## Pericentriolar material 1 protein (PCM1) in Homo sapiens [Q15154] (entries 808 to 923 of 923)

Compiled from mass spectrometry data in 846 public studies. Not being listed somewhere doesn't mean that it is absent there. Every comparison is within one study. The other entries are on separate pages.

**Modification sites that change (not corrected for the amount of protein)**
- S1754 phosphorylation (Q15154): vvDD-IL2 vaccinia virus infection vs mock [human PANC-1 pancreatic carcinoma cells]: 1.6x higher (n=4)
- S1765 phosphorylation (Q15154): activation for 15 min vs unstimulated [human Jurkat T cells]: 1.9x higher (n=3)
- S1765 and/or S1768 phosphorylation (Q15154): calcium ionophore-derived EVs (30 min) vs PBS [human HMEC-1 microvascular endothelial cells]: 1.6x higher (n=3)
- S1768 phosphorylation (Q15154): USP7 inhibitor (2 h) vs untreated [human retinal pigment epithelial cells]: 1.6x lower (n=3)
- S1768 phosphorylation (Q15154): USP7 inhibitor (4 h) vs untreated [human retinal pigment epithelial cells]: 2x lower (n=2)
- S1768 phosphorylation (Q15154): okadaic acid vs untreated [human retinal pigment epithelial cells]: 1.9x lower (n=3)
- S1768 phosphorylation (Q15154): MRTX1257 (72 h) vs DMSO [human SW837 colorectal cancer cells]: 1.5x higher (n=4)
- S1776 phosphorylation (Q15154): LB-100 (4 µM, 12 h) vs untreated [human SW-480 colorectal adenocarcinoma cells]: 1.9x lower (n=4)
- S1860 phosphorylation (Q15154): vvDD-IL2 vaccinia virus infection vs mock [human PANC-1 pancreatic carcinoma cells]: 3.7x higher (n=4)
- S1958 phosphorylation (Q15154): activation for 6 h vs unstimulated [human Jurkat T cells]: 1.8x lower (n=3)
- S1958 phosphorylation (Q15154): 4 days vs 0 min of differentiation [human pluripotent stem cells differentiating into cerebral organoids]: 2.1x higher (n=4)
- S1958 phosphorylation (Q15154): 10 µM L41 (72 h) vs untreated [human U251 glioblastoma cells]: 1.7x higher (n=4)
- S2023 phosphorylation (Q15154): MRTX1257 (72 h) vs DMSO [human SW837 colorectal cancer cells]: 1.4x lower (n=4)
- S370 phosphorylation (Q15154): okadaic acid vs untreated [human retinal pigment epithelial cells]: 3.2x higher (n=3)
- S372 phosphorylation (Q15154): 10% serum (10 min) vs untreated [human cardiac myocytes (HCM) in culture]: 1.6x lower (n=4)
- S372 phosphorylation (Q15154): activation for 18 h vs unstimulated [human Jurkat T cells]: 1.8x higher (n=3)
- S372 phosphorylation (Q15154): okadaic acid vs untreated [human retinal pigment epithelial cells]: 3.8x higher (n=3)
- S378 phosphorylation (Q15154): doxycycline-induced KRAS G12D vs vehicle [human iPSC-derived alveolar epithelial type 2 cells carrying doxycycline-inducible KRAS G12D]: 1.3x higher (n=4)
- S378 phosphorylation (Q15154): vvDD-IL2 vaccinia virus infection vs mock [human PANC-1 pancreatic carcinoma cells]: 1.6x higher (n=4)
- S380 phosphorylation (Q15154): HBSS starvation (1 h) vs fed DMEM [human A549 cells]: 1.8x lower (n=6)
- S380 phosphorylation (Q15154): 30 min anti-IgM stimulation vs unstimulated, both with DMSO solvent [human BL-2 Burkitt lymphoma cells]: 2.4x higher (n=2)
- S380 phosphorylation (Q15154): glucagon vs vehicle [human hepatocellular carcinoma cells, phosphopeptide-enriched]: 3.3x higher (n=4)
- S380 and/or S384 phosphorylation (Q15154): monkeypox virus infection (12 h) vs mock [human foreskin fibroblast HFF-1 cells]: 3.3x higher (n=5)
- S380 and/or S384 phosphorylation (Q15154): monkeypox virus infection (24 h) vs mock [human foreskin fibroblast HFF-1 cells]: 3.5x higher (n=5)
- S384 phosphorylation (Q15154): 30 min anti-IgM stimulation vs unstimulated, both with DMSO solvent [human BL-2 Burkitt lymphoma cells]: 2.7x higher (n=2)
- S384 phosphorylation (Q15154): 10% serum (10 min) vs untreated [human cardiac myocytes (HCM) in culture]: 8.1x lower (n=4)
- S384 phosphorylation (Q15154): trametinib (1 µM, 2 h) vs DMSO [human WM239a melanoma cells stably expressing BRAF V600E]: 43x lower (n=4)
- S386 phosphorylation (Q15154): monkeypox virus infection (24 h) vs mock [human foreskin fibroblast HFF-1 cells]: 2.9x higher (n=5)
- S428 and/or S431 phosphorylation (Q15154): DYRK1A(WT)-SFB overexpression vs parental [human RPE-1 retinal pigment epithelial cells]: 3.1x lower (n=4)
- S428 and/or S431 phosphorylation (Q15154): kinase-dead DYRK1A(K188R)-SFB vs wild-type DYRK1A-SFB overexpression [human RPE-1 retinal pigment epithelial cells]: 3.3x higher (n=4)
- S431 phosphorylation (Q15154): Salmonella infection (30 min) vs uninfected [human HCT116 cells]: 2.1x lower (n=3)
- S431 phosphorylation (Q15154): copanlisib (24 h) vs vehicle control (24 h) [human pancreatic ductal adenocarcinoma cells]: 2.7x lower (n=3)
- S431 phosphorylation (Q15154): copanlisib plus subasumstat (24 h) vs vehicle control (24 h) [human pancreatic ductal adenocarcinoma cells]: 2.3x lower (n=3)
- S533 phosphorylation (Q15154): LB-100 (4 µM, 12 h) vs untreated [human SW-480 colorectal adenocarcinoma cells]: 1.6x lower (n=4)
- S537 phosphorylation (Q15154): DYRK1B-SFB overexpression (doxycycline, 36 h) vs DYRK1B control line [human RPE1 epithelial cells]: 1.5x lower (n=2)
- S537 phosphorylation (Q15154): kinase-dead DYRK1A(K188R)-SFB vs wild-type DYRK1A-SFB overexpression [human RPE-1 retinal pigment epithelial cells]: 2.7x higher (n=4)
- S537 phosphorylation (Q15154): LB-100 (4 µM, 12 h) vs untreated [human SW-480 colorectal adenocarcinoma cells]: 1.7x lower (n=4)
- S56 phosphorylation (Q15154): LB-100 (4 µM, 12 h) vs untreated [human SW-480 colorectal adenocarcinoma cells]: 3.2x higher (n=4)
- S562 phosphorylation (Q15154): 10% serum (10 min) vs untreated [human DLD-1 cells]: 4.9x lower (n=4)
- S600 phosphorylation (Q15154): 10% serum (10 min) vs untreated [human cardiac myocytes (HCM) in culture]: 3.8x lower (n=4)
- S644 phosphorylation (Q15154): DYRK1B-SFB overexpression (doxycycline, 36 h) vs DYRK1B control line [human RPE1 epithelial cells]: 1.7x lower (n=2)
- S644 phosphorylation (Q15154): LB-100 (4 µM, 12 h) vs untreated [human SW-480 colorectal adenocarcinoma cells]: 1.8x lower (n=4)
- S65 phosphorylation (Q15154): cisplatin for 24 h vs untreated, V5 control cells [human OVCAR5 ovarian cancer cells]: 1.7x higher (n=4)
- S65 phosphorylation (Q15154): DYRK1A(WT)-SFB overexpression vs parental [human RPE-1 retinal pigment epithelial cells]: 1.4x lower (n=4)
- S65 phosphorylation (Q15154): kinase-dead DYRK1A(K188R)-SFB vs wild-type DYRK1A-SFB overexpression [human RPE-1 retinal pigment epithelial cells]: 1.4x higher (n=4)
- S65 phosphorylation (Q15154): 2 µM rosiglitazone vs solvent control [differentiated human SGBS adipocytes at day 12]: quantified only in rosiglitazone (n=4)
- S65 phosphorylation (Q15154): differentiated adipocytes (solvent) vs preadipocytes [differentiated human SGBS adipocytes at day 12 vs human SGBS preadipocytes]: quantified only in preadipocytes (n=4)
- S65 phosphorylation (Q15154): 4 days vs 0 min of differentiation [human pluripotent stem cells differentiating into cerebral organoids]: 1.9x higher (n=4)
- S65 phosphorylation (Q15154): 8 days vs 0 min of differentiation [human pluripotent stem cells differentiating into cerebral organoids]: 1.5x higher (n=4)
- S65 phosphorylation (Q15154): LB-100 (4 µM, 12 h) vs untreated [human SW-480 colorectal adenocarcinoma cells]: 1.7x lower (n=4)
- S65 phosphorylation (Q15154): hypoxia and glucose deprivation vs normoxia and glucose-replete [human T24 bladder cancer cells]: 1.9x higher (n=3)
- S68 phosphorylation (Q15154): cisplatin for 24 h vs untreated, V5 control cells [human OVCAR5 ovarian cancer cells]: 1.9x higher (n=4)
- S68 phosphorylation (Q15154): cisplatin for 24 h vs untreated, V5-CT45 cells [human OVCAR5 ovarian cancer cells]: 3.2x higher (n=4)
- S68 phosphorylation (Q15154): okadaic acid vs untreated [human retinal pigment epithelial cells]: 1.6x lower (n=3)
- S68 phosphorylation (Q15154): DYRK1A(WT)-SFB overexpression vs parental [human RPE-1 retinal pigment epithelial cells]: 2.1x lower (n=4)
- S68 phosphorylation (Q15154): kinase-dead DYRK1A(K188R)-SFB vs wild-type DYRK1A-SFB overexpression [human RPE-1 retinal pigment epithelial cells]: 1.9x higher (n=4)
- S68 phosphorylation (Q15154): LB-100 (4 µM, 12 h) vs untreated [human SW-480 colorectal adenocarcinoma cells]: 1.6x lower (n=4)
- S69 phosphorylation (Q15154): 10% serum (10 min) vs untreated [human DLD-1 cells]: 4x lower (n=4)
- S69 phosphorylation (Q15154): orthochromatic stage vs polychromatophilic stage [FACS-sorted erythroid cells from in vitro differentiation of human CD34+ hematopoietic stem and progenitor cells]: 2x lower (n=4)
- S69 phosphorylation (Q15154): Salmonella infection (30 min) vs uninfected [human HCT116 cells]: 1.9x lower (n=3)
- S69 phosphorylation (Q15154): 10% serum (10 min) vs untreated [human HepG2 cells]: 5x lower (n=4)
- S69 phosphorylation (Q15154): DYRK1A(WT)-SFB overexpression vs parental [human RPE-1 retinal pigment epithelial cells]: 1.8x lower (n=4)
- S69 phosphorylation (Q15154): kinase-dead DYRK1A(K188R)-SFB vs wild-type DYRK1A-SFB overexpression [human RPE-1 retinal pigment epithelial cells]: 1.8x higher (n=4)
- S69 phosphorylation (Q15154): LB-100 (4 µM, 12 h) vs untreated [human SW-480 colorectal adenocarcinoma cells]: 1.8x lower (n=4)
- S779 phosphorylation (Q15154): 10% serum (10 min) vs untreated [human DLD-1 cells]: 2.3x lower (n=4)
- S861 and/or S866 and/or S869 phosphorylation (Q15154): vvDD-IL2 vaccinia virus infection vs mock [human PANC-1 pancreatic carcinoma cells]: 1.5x lower (n=4)
- S872 phosphorylation (Q15154): 10% serum (10 min) vs untreated [human MIA PaCa-2 cells]: 10x lower (n=4)
- S872 phosphorylation (Q15154): DYRK1A(WT)-SFB overexpression vs parental [human RPE-1 retinal pigment epithelial cells]: 1.9x lower (n=4)
- S872 phosphorylation (Q15154): kinase-dead DYRK1A(K188R)-SFB vs wild-type DYRK1A-SFB overexpression [human RPE-1 retinal pigment epithelial cells]: 1.6x higher (n=4)
- S872 phosphorylation (Q15154): MRTX1257 (72 h) vs DMSO [human SW837 colorectal cancer cells]: 1.5x higher (n=4)
- S93 phosphorylation (Q15154): HBSS starvation (1 h) vs fed DMEM [human A549 cells]: 2.7x higher (n=6)
- S93 phosphorylation (Q15154): 10% serum (10 min) vs untreated [human BT-474 cells]: 2.7x higher (n=4)
- S93 phosphorylation (Q15154): nifedipine vs DMSO control [human cardiac organoids derived from pluripotent stem cells in culture]: 4.2x lower (n=4)
- S93 phosphorylation (Q15154): 10% serum (10 min) vs untreated [human cardiac myocytes (HCM) in culture]: 2.7x higher (n=4)
- S93 phosphorylation (Q15154): 10% serum (10 min) vs untreated [human DLD-1 cells]: 5.3x higher (n=4)
- S93 phosphorylation (Q15154): 10% serum (10 min) vs untreated [human HaCaT cells]: 69x higher (n=4)
- S93 phosphorylation (Q15154): Salmonella infection (30 min) vs uninfected [human HCT116 cells]: 2.1x higher (n=3)
- S93 phosphorylation (Q15154): Salmonella infection (2 h) vs uninfected [human HCT116 cells]: 1.8x higher (n=3)
- S93 phosphorylation (Q15154): 10% serum (10 min) vs untreated [human ML-1 cells]: 4.5x higher (n=4)
- S93 phosphorylation (Q15154): vvDD-IL2 vaccinia virus infection vs mock [human PANC-1 pancreatic carcinoma cells]: 1.4x higher (n=4)
- S93 phosphorylation (Q15154): USP7 inhibitor (2 h) vs untreated [human retinal pigment epithelial cells]: 1.3x higher (n=3)
- S93 phosphorylation (Q15154): USP7 inhibitor (4 h) vs untreated [human retinal pigment epithelial cells]: 1.6x higher (n=2)
- S93 phosphorylation (Q15154): DYRK1B-SFB overexpression (doxycycline, 36 h) vs DYRK1B control line [human RPE1 epithelial cells]: 2.3x higher (n=2)
- S93 phosphorylation (Q15154): DYRK1A(WT)-SFB overexpression vs parental [human RPE-1 retinal pigment epithelial cells]: 3x lower (n=4)
- S93 phosphorylation (Q15154): kinase-dead DYRK1A(K188R)-SFB vs wild-type DYRK1A-SFB overexpression [human RPE-1 retinal pigment epithelial cells]: 2.6x higher (n=4)
- S93 phosphorylation (Q15154): 2 µM rosiglitazone vs solvent control [differentiated human SGBS adipocytes at day 12]: quantified only in solvent (n=4)
- S93 phosphorylation (Q15154): differentiated adipocytes (solvent) vs preadipocytes [differentiated human SGBS adipocytes at day 12 vs human SGBS preadipocytes]: 2.6x lower (n=4)
- S93 phosphorylation (Q15154): SCF (8 min) vs untreated [human skin-derived mast cells cultured from skin]: quantified only in SCF 8 min (n=3)
- S93 phosphorylation (Q15154): LB-100 (4 µM, 12 h) vs untreated [human SW-480 colorectal adenocarcinoma cells]: 2.3x higher (n=4)
- S93 phosphorylation (Q15154): soluble Siglec-9 glycopolypeptide vs vehicle, both with LPS for 5 min [CMAS knockout THP-1 macrophages stimulated with LPS]: 1.6x higher (n=3)
- S93 phosphorylation (Q15154): lipid-tethered Siglec-9 glycopolypeptide vs vehicle, both with LPS for 5 min [CMAS knockout THP-1 macrophages stimulated with LPS]: 2.4x higher (n=3)
- S93 phosphorylation (Q15154): ionizing irradiation vs untreated, RNA-Bee lysis [human U2OS osteosarcoma cells]: 1.6x higher (n=3)
- S93 phosphorylation (Q15154): hypertonic shock for 5 min vs untreated control [human WTC11 induced pluripotent stem cells in pluripotency medium]: 11x higher (n=4)
- S960 phosphorylation (Q15154): MRTX1257 (24 h) vs DMSO [human NCI-H358 lung cancer cells]: 1.5x lower (n=4)
- S960 phosphorylation (Q15154): MRTX1257 (72 h) vs DMSO [human NCI-H358 lung cancer cells]: 1.6x lower (n=4)
- S960 phosphorylation (Q15154): activation for 6 h vs unstimulated [human Jurkat T cells]: 1.9x lower (n=3)
- S960 phosphorylation (Q15154): DYRK1B-SFB overexpression (doxycycline, 36 h) vs DYRK1B control line [human RPE1 epithelial cells]: 1.8x lower (n=2)
- S977 phosphorylation (Q15154): 10% serum (10 min) vs untreated [human ML-1 cells]: 1.6x higher (n=4)
- S977 phosphorylation (Q15154): copanlisib plus subasumstat (24 h) vs vehicle control (24 h) [human pancreatic ductal adenocarcinoma cells]: 1.9x lower (n=3)
- S991 phosphorylation (Q15154): okadaic acid vs untreated [human retinal pigment epithelial cells]: 1.9x higher (n=3)
- S991 phosphorylation (Q15154): DYRK1A(WT)-SFB overexpression vs parental [human RPE-1 retinal pigment epithelial cells]: 2.5x lower (n=4)
- S991 phosphorylation (Q15154): kinase-dead DYRK1A(K188R)-SFB vs wild-type DYRK1A-SFB overexpression [human RPE-1 retinal pigment epithelial cells]: 4.4x higher (n=4)
- T150 phosphorylation (Q15154): 10% serum (10 min) vs untreated [human cardiac myocytes (HCM) in culture]: 2.4x lower (n=4)
- T530 phosphorylation (Q15154): LB-100 (4 µM, 12 h) vs untreated [human SW-480 colorectal adenocarcinoma cells]: 1.8x lower (n=4)
- T61 phosphorylation (Q15154): okadaic acid vs untreated [human retinal pigment epithelial cells]: 1.6x lower (n=3)
- T79 phosphorylation (Q15154): 30 min anti-IgM stimulation vs unstimulated, both with DMSO solvent [human BL-2 Burkitt lymphoma cells]: 2.4x lower (n=2)
- T79 phosphorylation (Q15154): Salmonella infection (30 min) vs uninfected [human HCT116 cells]: 1.9x lower (n=3)
- T79 phosphorylation (Q15154): MRTX1257 (24 h) vs DMSO [human MIA PaCa-2 pancreatic cancer cells]: 1.4x lower (n=4)
- T79 phosphorylation (Q15154): LB-100 (4 µM, 12 h) vs untreated [human SW-480 colorectal adenocarcinoma cells]: 3.4x higher (n=4)
- T79 and/or T82 phosphorylation (Q15154): PIM3 overexpression vs control [human liver cancer cells]: 1.8x lower (n=3)
- T82 phosphorylation (Q15154): 30 min anti-IgM stimulation vs unstimulated, both with DMSO solvent [human BL-2 Burkitt lymphoma cells]: 3x lower (n=2)
- Y1176 phosphorylation (Q15154): imatinib vs untreated in K562 [human K562 chronic myeloid leukemia cells and their imatinib-resistant derivative ImR]: 2.1x lower (n=4)
- Y1757 phosphotyrosine (Q15154): pirtobrutinib vs DMSO in wild-type BTK cells [human TMD8 lymphoma cells expressing BTK]: 1.5x lower (n=2)
- Y1757 phosphotyrosine (Q15154): pirtobrutinib vs DMSO in BTK L528W cells [human TMD8 lymphoma cells expressing BTK]: 1.5x lower (n=3)
- Y1947 phosphorylation (Q15154): 30 min anti-IgM stimulation vs unstimulated, both with DMSO solvent [human BL-2 Burkitt lymphoma cells]: 2.6x higher (n=2)
- Y965 phosphorylation (Q15154): 30 min anti-IgM stimulation vs unstimulated, both with DMSO solvent [human BL-2 Burkitt lymphoma cells]: 1.4x higher (n=2)